## Lung proteins in male ICR mice a week after intranasal lipopolysaccharide compared with saline

Lipopolysaccharide (LPS), the outer-membrane endotoxin of Gram-negative bacteria, was given into the nose of anaesthetised male ICR mice to cause acute lung injury. Control mice received saline by the same route. Both groups then had daily saline injections into the abdomen for seven days, and lungs were collected the day after the last injection. Proteins were measured with isobaric (TMT) labelling.

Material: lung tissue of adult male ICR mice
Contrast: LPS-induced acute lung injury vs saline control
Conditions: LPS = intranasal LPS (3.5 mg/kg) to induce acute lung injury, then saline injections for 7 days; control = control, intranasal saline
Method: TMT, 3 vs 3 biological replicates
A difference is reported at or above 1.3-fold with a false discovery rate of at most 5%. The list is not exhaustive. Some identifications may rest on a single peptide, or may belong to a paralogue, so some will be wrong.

Of 5697 proteins tested, 2 were higher and 10 lower in “LPS” than in “control”.

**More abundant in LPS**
Activator of 90 kDa heat shock protein ATPase homolog 2 (Ahsa2): 1.9-fold, 3/3 agree, q=0.02; CapZ-interacting protein (Rcsd1): 1.5-fold, 3/3 agree, q=0.03.

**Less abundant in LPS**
Progranulin (Grn): 3.3-fold, 3/3 agree, q=0.005; RNA-binding protein Raly (Raly): 2.2-fold, 3/3 agree, q=0.02; Thrombomodulin (Thbd): 2-fold, 3/3 agree, q=0.03; Mitochondrial intermembrane space import and assembly protein 40 (Chchd4): 1.9-fold, 3/3 agree, q=0.04; Tetraspanin-13 (Tspan13): 1.8-fold, 3/3 agree, q=0.03; Cytochrome P450 1A1 (Cyp1a1): 1.8-fold, 3/3 agree, q=0.03; Cytochrome c oxidase copper chaperone (Cox17): 1.7-fold, 3/3 agree, q=0.02; Leukosialin (Spn): 1.7-fold, 3/3 agree, q=0.02; Bis(5'-adenosyl)-triphosphatase enpp4 (Enpp4): 1.7-fold, 3/3 agree, q=0.02; m7GpppX diphosphatase (Dcps): 1.4-fold, 3/3 agree, q=0.04.

Lungs were collected about eight days after a single LPS dose, so these differences reflect a late or resolving stage of injury, not the acute inflammatory peak. Thrombomodulin, an endothelial anticoagulant receptor, and cytochrome P450 1A1 are both lower after LPS, in line with endothelial injury and with the known suppression of xenobiotic-metabolising enzymes by inflammation. Leukosialin (CD43) is also lower.